PC(16:0_5:0(CHO))

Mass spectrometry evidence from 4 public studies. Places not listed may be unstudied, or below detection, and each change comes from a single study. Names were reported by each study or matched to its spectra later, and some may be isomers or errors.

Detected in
  liver (Mus musculus)  2 studies
  blood serum (Mus musculus)  1 study
  heart (Mus musculus)  1 study

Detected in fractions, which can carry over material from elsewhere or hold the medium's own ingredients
  skeletal muscle, mitochondria (Mus musculus)  1 study